== Oryza sativa Os02g0717100 (Os02g0717100 protein) [Q6ZGV2] ==

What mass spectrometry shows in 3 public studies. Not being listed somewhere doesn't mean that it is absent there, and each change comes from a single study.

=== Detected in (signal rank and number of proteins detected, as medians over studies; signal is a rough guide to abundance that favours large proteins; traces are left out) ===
* seed — #3100 of 6000 (1 study)
* leaf — #3700 of 7000 (2 studies, 3100 to 4400)

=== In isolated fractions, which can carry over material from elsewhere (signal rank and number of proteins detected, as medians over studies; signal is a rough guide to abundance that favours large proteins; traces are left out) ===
* leaf sheath, plasma membrane — #420 of 1900 (1 study)
* etiolated seedling, plasma membrane — #380 of 1500 (1 study)
* leaf, plasma membrane — #520 of 2000 (1 study)